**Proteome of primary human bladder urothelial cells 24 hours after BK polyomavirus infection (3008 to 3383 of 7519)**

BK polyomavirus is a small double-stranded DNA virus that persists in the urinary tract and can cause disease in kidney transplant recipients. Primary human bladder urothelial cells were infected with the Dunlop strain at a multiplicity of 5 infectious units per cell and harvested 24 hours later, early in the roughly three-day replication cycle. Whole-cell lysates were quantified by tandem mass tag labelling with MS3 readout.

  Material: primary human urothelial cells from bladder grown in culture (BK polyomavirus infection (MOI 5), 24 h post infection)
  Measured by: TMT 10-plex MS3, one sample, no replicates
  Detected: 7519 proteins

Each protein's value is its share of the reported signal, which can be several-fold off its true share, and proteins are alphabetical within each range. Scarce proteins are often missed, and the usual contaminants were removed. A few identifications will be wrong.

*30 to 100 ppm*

| gene name | name |
| --- | --- |
| AASS | Alpha-aminoadipic semialdehyde synthase, mitochondrial |
| ACAA2 | 3-ketoacyl-CoA thiolase, mitochondrial |
| ACAD10 | Acyl-CoA dehydrogenase family member 10 |
| ACADS | Short-chain specific acyl-CoA dehydrogenase, mitochondrial |
| ACBD5 | Acyl-CoA-binding domain-containing protein 5 |
| ACSS2 | Acetyl-coenzyme A synthetase, cytoplasmic |
| ADD3 | Gamma-adducin |
| AFG2B | ATPase family gene 2 protein homolog B |
| AGO2 | Protein argonaute-2 |
| AK1 | Adenylate kinase isoenzyme 1 |
| AKAP11 | A-kinase anchor protein 11 |
| ALDH1A2 | Retinal dehydrogenase 2 |
| ALDH5A1 | Succinate-semialdehyde dehydrogenase, mitochondrial |
| ALG2 | Alpha-1,3/1,6-mannosyltransferase ALG2 |
| ANKRD27 | Ankyrin repeat domain-containing protein 27 |
| AP4B1 | AP-4 complex subunit beta-1 |
| APC | Adenomatous polyposis coli protein |
| APMAP | Adipocyte plasma membrane-associated protein |
| AREG | Amphiregulin |
| ARFGEF2 | Brefeldin A-inhibited guanine nucleotide-exchange protein 2 |
| ARHGEF11 | Rho guanine nucleotide exchange factor 11 |
| ARHGEF16 | Rho guanine nucleotide exchange factor 16 |
| ARL1 | ADP-ribosylation factor-like protein 1 |
| ARMC1 | Armadillo repeat-containing protein 1 |
| ARPC4 | Actin-related protein 2/3 complex subunit 4 |
| ASAP2 | Arf-GAP with SH3 domain, ANK repeat and PH domain-containing protein 2 |
| ATAD3A | ATPase family AAA domain-containing protein 3A |
| ATE1 | Arginyl-tRNA--protein transferase 1 |
| ATF7IP | Activating transcription factor 7-interacting protein 1 |
| ATP13A3 | Polyamine-transporting ATPase 13A3 |
| ATP5MF-PTCD1 | Pentatricopeptide repeat-containing protein 1, mitochondrial |
| AVL9 | Late secretory pathway protein AVL9 homolog |
| BABAM1 | BRISC and BRCA1-A complex member 1 |
| BCAP29 | B-cell receptor-associated protein 29 |
| BCAS2 | Pre-mRNA-splicing factor SPF27 |
| BCL10 | B-cell lymphoma/leukemia 10 |
| BIN3 | Bridging integrator 3 |
| BIRC2 | Baculoviral IAP repeat-containing protein 2 |
| BUB1B | Mitotic checkpoint serine/threonine-protein kinase BUB1 beta |
| BUD31 | Protein BUD31 homolog |
| C1orf122 | Uncharacterized protein C1orf122 |
| C2CD5 | C2 domain-containing protein 5 |
| C3 | Complement C3 |
| CANT1 | Soluble calcium-activated nucleotidase 1 |
| CASP2 | Caspase-2 |
| CBR3 | Carbonyl reductase [NADPH] 3 |
| CCDC43 | Coiled-coil domain-containing protein 43 |
| CCDC51 | Mitochondrial potassium channel |
| CCDC9 | Coiled-coil domain-containing protein 9 |
| CD9 | CD9 antigen |
| CDA | Cytidine deaminase |
| CDC16 | Cell division cycle protein 16 homolog |
| CDK17 | Cyclin-dependent kinase 17 |
| CDK2 | Cyclin-dependent kinase 2 |
| CENPH | Centromere protein H |
| CEP350 | Centrosome-associated protein 350 |
| CFAP36 | Cilia- and flagella-associated protein 36 |
| CHP1 | Calcineurin B homologous protein 1 |
| CIAO3 | Cytosolic iron-sulfur assembly component 3 |
| CIRBP | Cold-inducible RNA-binding protein |
| CLPTM1 | Putative lipid scramblase CLPTM1 |
| CNOT3 | CCR4-NOT transcription complex subunit 3 |
| CNOT4 | CCR4-NOT transcription complex subunit 4 |
| CNTN1 | Contactin-1 |
| COASY | Bifunctional coenzyme A synthase |
| COMMD1 | COMM domain-containing protein 1 |
| COMMD3-BMI1 | Polycomb complex protein BMI-1 |
| CPS1 | Carbamoyl-phosphate synthase [ammonia], mitochondrial |
| CRTAP | Cartilage-associated protein |
| CRYZL1 | Quinone oxidoreductase-like protein 1 |
| CTBP1 | C-terminal-binding protein 1 |
| CTH | Cystathionine gamma-lyase |
| CTPS2 | CTP synthase 2 |
| CXADR | Coxsackievirus and adenovirus receptor |
| CYP4F11 | Cytochrome P450 4F11 |
| CZIB | CXXC motif containing zinc binding protein |
| DAB2IP | Disabled homolog 2-interacting protein |
| DAP3 | Small ribosomal subunit protein mS29 |
| DBI | Acyl-CoA-binding protein |
| DCAF1 | DDB1- and CUL4-associated factor 1 |
| DCTN3 | Dynactin subunit 3 |
| DCTN5 | Dynactin subunit 5 |
| DDX31 | ATP-dependent DNA helicase DDX31 |
| DDX39A | ATP-dependent RNA helicase DDX39A |
| DDX49 | Probable ATP-dependent RNA helicase DDX49 |
| DFFA | DNA fragmentation factor subunit alpha |
| DIS3L | DIS3-like exonuclease 1 |
| DNAJC9 | DnaJ homolog subfamily C member 9 |
| EHD3 | EH domain-containing protein 3 |
| EIF2B5 | Translation initiation factor eIF2B subunit epsilon |
| EIF4E2 | Eukaryotic translation initiation factor 4E type 2 |
| EIF4EBP1 | Eukaryotic translation initiation factor 4E-binding protein 1 |
| EIF4ENIF1 | Eukaryotic translation initiation factor 4E transporter |
| ELL | RNA polymerase II elongation factor ELL |
| ELP4 | Elongator complex protein 4 |
| EMD | Emerin |
| ENDOG | Endonuclease G, mitochondrial |
| EPB41L5 | Band 4.1-like protein 5 |
| EPG5 | Ectopic P granules protein 5 homolog |
| EPN2 | Epsin-2 |
| EXOC6B | Exocyst complex component 6B |
| EXOSC7 | Exosome complex component RRP42 |
| FAHD1 | Oxaloacetate tautomerase FAHD1, mitochondrial |
| FAM98A | Protein FAM98A |
| FASTKD5 | FAST kinase domain-containing protein 5, mitochondrial |
| FBN1 | Fibrillin-1 |
| FDXR | NADPH:adrenodoxin oxidoreductase, mitochondrial |
| FER | Tyrosine-protein kinase Fer |
| FIGNL1 | Fidgetin-like protein 1 |
| FKBP10 | Peptidyl-prolyl cis-trans isomerase FKBP10 |
| FMNL3 | Formin-like protein 3 |
| FN3KRP | Ketosamine-3-kinase |
| FNBP4 | Formin-binding protein 4 |
| FOXRED1 | FAD-dependent oxidoreductase domain-containing protein 1 |
| FXR2 | RNA-binding protein FXR2 |
| GALNT4 | Polypeptide N-acetylgalactosaminyltransferase 4 |
| GALNT5 | Polypeptide N-acetylgalactosaminyltransferase 5 |
| GALNT7 | N-acetylgalactosaminyltransferase 7 |
| GATAD2B | Transcriptional repressor p66-beta |
| GCA | Grancalcin |
| GCFC2 | Intron Large complex component GCFC2 |
| GEMIN4 | Gem-associated protein 4 |
| GEMIN6 | Gem-associated protein 6 |
| GFM2 | Ribosome-releasing factor 2, mitochondrial |
| GGA3 | ADP-ribosylation factor-binding protein GGA3 |
| GIT2 | ARF GTPase-activating protein GIT2 |
| GMFB | Glia maturation factor beta |
| GNAQ | Guanine nucleotide-binding protein G(q) subunit alpha |
| GOSR1 | Golgi SNAP receptor complex member 1 |
| GPATCH4 | G patch domain-containing protein 4 |
| GPSM2 | G-protein-signaling modulator 2 |
| GSTCD | Glutathione S-transferase C-terminal domain-containing protein |
| GSTZ1 | Maleylacetoacetate isomerase |
| GTF2H1 | General transcription factor IIH subunit 1 |
| GTF3C5 | General transcription factor 3C polypeptide 5 |
| GUK1 | Guanylate kinase |
| GYG1 | Glycogenin-1 |
| H3BRJ5 | Tripartite motif-containing protein 59 |
| HAUS1 | HAUS augmin-like complex subunit 1 |
| hCG_1984214 | Small ribosomal subunit protein uS17m |
| HDDC2 | 5'-deoxynucleotidase HDDC2 |
| HDHD5 | Haloacid dehalogenase-like hydrolase domain-containing 5 |
| HEATR6 | HEAT repeat-containing protein 6 |
| HEBP2 | Heme-binding protein 2 |
| HELLS | Lymphoid-specific helicase |
| HEXIM1 | Protein HEXIM1 |
| HIBADH | 3-hydroxyisobutyrate dehydrogenase, mitochondrial |
| HIRA | Protein HIRA |
| HSD17B8 | (3R)-3-hydroxyacyl-CoA dehydrogenase |
| IDH3G | Isocitrate dehydrogenase [NAD] subunit gamma, mitochondrial |
| IFIH1 | Interferon-induced helicase C domain-containing protein 1 |
| IFIT5 | Interferon-induced protein with tetratricopeptide repeats 5 |
| IKBIP | Inhibitor of nuclear factor kappa-B kinase-interacting protein |
| IMP3 | U3 small nucleolar ribonucleoprotein protein IMP3 |
| IMPA1 | Inositol monophosphatase 1 |
| INCENP | Inner centromere protein |
| INPP5D | Phosphatidylinositol 3,4,5-trisphosphate 5-phosphatase 1 |
| INTS13 | Integrator complex subunit 13 |
| INTS3 | Integrator complex subunit 3 |
| IRAK4 | Interleukin-1 receptor-associated kinase 4 |
| IRF2BP1 | Interferon regulatory factor 2-binding protein 1 |
| ISOC1 | Isochorismatase domain-containing protein 1 |
| ITGB5 | Integrin beta-5 |
| JMJD1C | Probable JmjC domain-containing histone demethylation protein 2C |
| KATNA1 | Katanin p60 ATPase-containing subunit A1 |
| KCTD12 | BTB/POZ domain-containing protein KCTD12 |
| KCTD5 | BTB/POZ domain-containing protein KCTD5 |
| KIF20A | Kinesin-like protein KIF20A |
| KIF20B | Kinesin-like protein KIF20B |
| KIF23 | Kinesin-like protein KIF23 |
| KPNA1 | Importin subunit alpha-5 |
| LAMTOR1 | Ragulator complex protein LAMTOR1 |
| LAMTOR2 | Ragulator complex protein LAMTOR2 |
| LANCL2 | LanC-like protein 2 |
| LARS2 | Leucine--tRNA ligase, mitochondrial |
| LBR | Delta(14)-sterol reductase LBR |
| LIPA | Lysosomal acid lipase/cholesteryl ester hydrolase |
| LLGL1 | Lethal(2) giant larvae protein homolog 1 |
| LRP1 | Prolow-density lipoprotein receptor-related protein 1 |
| LRRC57 | Leucine-rich repeat-containing protein 57 |
| LRRC8D | Volume-regulated anion channel subunit LRRC8D |
| LSM3 | U6 snRNA-associated Sm-like protein LSm3 |
| MAP3K4 | Mitogen-activated protein kinase kinase kinase 4 |
| MAPKAPK3 | MAP kinase-activated protein kinase 3 |
| MED16 | Mediator of RNA polymerase II transcription subunit 16 |
| MED17 | Mediator of RNA polymerase II transcription subunit 17 |
| METTL2B | tRNA N(3)-cytidine methyltransferase METTL2B |
| MID1 | E3 ubiquitin-protein ligase Midline-1 |
| MINDY3 | Ubiquitin carboxyl-terminal hydrolase MINDY-3 |
| MIX23 | Protein MIX23 |
| MMUT | Methylmalonyl-CoA mutase, mitochondrial |
| MOB1B | MOB kinase activator 1B |
| MRPL11 | Large ribosomal subunit protein uL11m |
| MRPL13 | Large ribosomal subunit protein uL13m |
| MRPL27 | Large ribosomal subunit protein bL27m |
| MRPL3 | 39S ribosomal protein L3, mitochondrial |
| MRPL49 | Large ribosomal subunit protein mL49 |
| MRPL50 | Large ribosomal subunit protein mL50 |
| MRPL57 | Large ribosomal subunit protein mL63 |
| MRPS11 | Small ribosomal subunit protein uS11m |
| MRPS18C | Small ribosomal subunit protein bS18m |
| MRPS23 | Small ribosomal subunit protein mS23 |
| MRPS34 | 28S ribosomal protein S34, mitochondrial |
| MSRA | Mitochondrial peptide methionine sulfoxide reductase |
| MTPAP | Poly(A) RNA polymerase, mitochondrial |
| MYG1 | MYG1 exonuclease |
| NAGK | N-acetyl-D-glucosamine kinase |
| NCEH1 | Neutral cholesterol ester hydrolase 1 |
| NCOA7 | Nuclear receptor coactivator 7 |
| NDUFA12 | NADH dehydrogenase [ubiquinone] 1 alpha subcomplex subunit 12 |
| NDUFB11 | NADH dehydrogenase [ubiquinone] 1 beta subcomplex subunit 11, mitochondrial |
| NDUFS3 | NADH dehydrogenase [ubiquinone] iron-sulfur protein 3, mitochondrial |
| NELFB | Negative elongation factor B |
| NF2 | Merlin |
| NFKB2 | Nuclear factor NF-kappa-B p100 subunit |
| NFKBIB | NF-kappa-B inhibitor beta |
| NFKBIE | NF-kappa-B inhibitor epsilon |
| NFRKB | Nuclear factor related to kappa-B-binding protein |
| NHERF2 | Na(+)/H(+) exchange regulatory cofactor NHE-RF2 |
| NKIRAS2 | NF-kappa-B inhibitor-interacting Ras-like protein 2 |
| NLE1 | Notchless protein homolog 1 |
| NPC1 | NPC intracellular cholesterol transporter 1 |
| NT5C | 5'(3')-deoxyribonucleotidase, cytosolic type |
| NUDCD1 | NudC domain-containing protein 1 |
| NUP37 | Nucleoporin Nup37 |
| NUP85 | Nuclear pore complex protein Nup85 |
| NUP88 | Nuclear pore complex protein Nup88 |
| NUTF2 | Nuclear transport factor 2 |
| OCIAD2 | OCIA domain-containing protein 2 |
| ODF2 | Outer dense fiber protein 2 |
| OGFOD1 | Prolyl 3-hydroxylase OGFOD1 |
| OGFR | Opioid growth factor receptor |
| OPLAH | 5-oxoprolinase |
| OSBPL10 | Oxysterol-binding protein-related protein 10 |
| OSBPL1A | Oxysterol-binding protein-related protein 1 |
| OXA1L | Mitochondrial inner membrane protein OXA1L |
| OXR1 | Oxidation resistance protein 1 |
| PAFAH1B2 | Platelet-activating factor acetylhydrolase IB subunit alpha2 |
| PARP2 | Poly [ADP-ribose] polymerase 2 |
| PCYOX1 | Prenylcysteine oxidase 1 |
| PCYT2 | Ethanolamine-phosphate cytidylyltransferase |
| PDCL | Phosducin-like protein |
| PDE4D | 3',5'-cyclic-AMP phosphodiesterase 4D |
| PDHX | Pyruvate dehydrogenase protein X component, mitochondrial |
| PFDN6 | Prefoldin subunit 6 |
| PFKFB3 | 6-phosphofructo-2-kinase/fructose-2,6-bisphosphatase 3 |
| PGRMC2 | Membrane-associated progesterone receptor component 2 |
| PI4KB | Phosphatidylinositol 4-kinase beta |
| PIK3C2B | Phosphatidylinositol 4-phosphate 3-kinase C2 domain-containing subunit beta |
| PIK3R2 | Phosphatidylinositol 3-kinase regulatory subunit beta |
| PLEKHO2 | Pleckstrin homology domain-containing family O member 2 |
| PMS2 | Mismatch repair endonuclease PMS2 |
| PNPO | Pyridoxine-5'-phosphate oxidase |
| POLA2 | DNA polymerase alpha subunit B |
| PPP1R12C | Protein phosphatase 1 regulatory subunit 12C |
| PPP4R3B | Serine/threonine-protein phosphatase 4 regulatory subunit 3B |
| PPP6R1 | Serine/threonine-protein phosphatase 6 regulatory subunit 1 |
| PRKAB1 | 5'-AMP-activated protein kinase subunit beta-1 |
| PRKAB2 | 5'-AMP-activated protein kinase subunit beta-2 |
| PRPSAP2 | Phosphoribosyl pyrophosphate synthase-associated protein 2 |
| PTGR2 | Prostaglandin reductase 2 |
| PTHLH | Parathyroid hormone-related protein |
| PYM1 | Partner of Y14 and mago |
| Q6ZSR9 | Uncharacterized protein FLJ45252 |
| QNG1 | Queuosine 5'-phosphate N-glycosylase/hydrolase |
| RAB21 | Ras-related protein Rab-21 |
| RAB5A | Ras-related protein Rab-5A |
| RABGEF1 | Rab5 GDP/GTP exchange factor |
| RALGAPA1 | Ral GTPase-activating protein subunit alpha-1 |
| RANBP9 | Ran-binding protein 9 |
| RARS2 | Probable arginine--tRNA ligase, mitochondrial |
| RASSF6 | Ras association domain-containing protein 6 |
| RBBP7 | Histone-binding protein RBBP7 |
| RBCK1 | RanBP-type and C3HC4-type zinc finger-containing protein 1 |
| RBM22 | Pre-mRNA-splicing factor RBM22 |
| RETSAT | All-trans-retinol 13,14-reductase |
| RGS12 | Regulator of G-protein signaling 12 |
| RGS3 | Regulator of G-protein signaling 3 |
| RILPL1 | RILP-like protein 1 |
| RIN2 | Ras and Rab interactor 2 |
| RMC1 | Regulator of MON1-CCZ1 complex |
| RPA2 | Replication protein A 32 kDa subunit |
| RPAP1 | RNA polymerase II-associated protein 1 |
| RPLP1 | Large ribosomal subunit protein P1 |
| RRM2 | Ribonucleoside-diphosphate reductase subunit M2 |
| RTN3 | Reticulon-3 |
| SAP30BP | SAP30-binding protein |
| SCAF11 | Protein SCAF11 |
| SCAF8 | SR-related and CTD-associated factor 8 |
| SCD | Stearoyl-CoA desaturase |
| SCFD2 | Sec1 family domain-containing protein 2 |
| SEC13 | Protein SEC13 homolog |
| SEC22B | Vesicle-trafficking protein SEC22b |
| SEC62 | Translocation protein SEC62 |
| SECISBP2 | Selenocysteine insertion sequence-binding protein 2 |
| SEL1L | Protein sel-1 homolog 1 |
| SELENOO | Protein adenylyltransferase SelO, mitochondrial |
| SEMA4B | Semaphorin-4B |
| SERF2 | Small EDRK-rich factor 2 |
| SH3D19 | SH3 domain-containing protein 19 |
| SH3RF1 | E3 ubiquitin-protein ligase SH3RF1 |
| SHANK2 | SH3 and multiple ankyrin repeat domains protein 2 |
| SKA1 | SKA complex subunit 1 |
| SLAIN2 | SLAIN motif-containing protein 2 |
| SLC30A1 | Proton-coupled zinc antiporter SLC30A1 |
| SLC38A2 | Sodium-coupled neutral amino acid symporter 2 |
| SMAD2 | Mothers against decapentaplegic homolog 2 |
| SMAP2 | Stromal membrane-associated protein 2 |
| SMG8 | Nonsense-mediated mRNA decay factor SMG8 |
| SMNDC1 | Survival of motor neuron-related-splicing factor 30 |
| SMYD2 | N-lysine methyltransferase SMYD2 |
| SNAP23 | Synaptosomal-associated protein 23 |
| SNCA | Alpha-synuclein |
| SNCG | Gamma-synuclein |
| SNX14 | Sorting nexin-14 |
| SNX7 | Sorting nexin-7 |
| SOX15 | Transcription factor SOX-15 |
| SPAG7 | Sperm-associated antigen 7 |
| SPIN1 | Spindlin-1 |
| SRCAP | Helicase SRCAP |
| SRPK2 | SRSF protein kinase 2 |
| SRSF6 | Serine/arginine-rich splicing factor 6 |
| STAG1 | Cohesin subunit SA-1 |
| STAP2 | Signal-transducing adaptor protein 2 |
| STXBP4 | Syntaxin-binding protein 4 |
| SUMO3 | Small ubiquitin-related modifier 3 |
| SYTL1 | Synaptotagmin-like protein 1 |
| TARS2 | Threonine--tRNA ligase, mitochondrial |
| TATDN3 | Deoxyribonuclease TATDN3 |
| TCEAL3 | Transcription elongation factor A protein-like 3 |
| TDRD3 | Tudor domain-containing protein 3 |
| TEAD3 | Transcriptional enhancer factor TEF-5 |
| TENT4B | Terminal nucleotidyltransferase 4B |
| TEP1 | Telomerase protein component 1 |
| TFE3 | Transcription factor E3 |
| TGFBRAP1 | Transforming growth factor-beta receptor-associated protein 1 |
| THBS2 | Thrombospondin-2 |
| TINAGL1 | Tubulointerstitial nephritis antigen-like |
| TMED4 | Transmembrane emp24 domain-containing protein 4 |
| TMEM43 | Transmembrane protein 43 |
| TP53BP2 | Apoptosis-stimulating of p53 protein 2 |
| TRAF2 | TNF receptor-associated factor 2 |
| TRAPPC3 | Trafficking protein particle complex subunit 3 |
| TRIM26 | Tripartite motif-containing protein 26 |
| TRUB1 | Pseudouridylate synthase TRUB1 |
| TSC1 | Hamartin |
| TSFM | Elongation factor Ts, mitochondrial |
| TTC17 | Tetratricopeptide repeat protein 17 |
| TTC39B | Tetratricopeptide repeat protein 39B |
| UBE2Q1 | Ubiquitin-conjugating enzyme E2 Q1 |
| UBE4B | Ubiquitin conjugation factor E4 B |
| UBR3 | E3 ubiquitin-protein ligase UBR3 |
| UBR7 | Putative E3 ubiquitin-protein ligase UBR7 |
| UCKL1 | Uridine-cytidine kinase-like 1 |
| UHRF2 | E3 ubiquitin-protein ligase UHRF2 |
| UNC13D | Protein unc-13 homolog D |
| UPP1 | Uridine phosphorylase 1 |
| UQCC2 | Ubiquinol-cytochrome c reductase complex assembly factor 2 |
| URI1 | Unconventional prefoldin RPB5 interactor 1 |
| USP13 | Ubiquitin carboxyl-terminal hydrolase 13 |
| USP3 | Ubiquitin carboxyl-terminal hydrolase 3 |
| USP34 | Ubiquitin carboxyl-terminal hydrolase 34 |
| USP48 | Ubiquitin carboxyl-terminal hydrolase 48 |
| VILL | Villin-like protein |
| VPS26B | Vacuolar protein sorting-associated protein 26B |
| WAC | WW domain-containing adapter protein with coiled-coil |
| WDR48 | WD repeat-containing protein 48 |
| WDR74 | WD repeat-containing protein 74 |
| WDR81 | WD repeat-containing protein 81 |
| XIAP | E3 ubiquitin-protein ligase XIAP |
| XRCC1 | DNA repair protein XRCC1 |
| YTHDF2 | YTH domain-containing family protein 2 |
| YY1 | Transcriptional repressor protein YY1 |
| ZMYM3 | Zinc finger MYM-type protein 3 |
| ZNF330 | Zinc finger protein 330 |
| ZZEF1 | Zinc finger ZZ-type and EF-hand domain-containing protein 1 |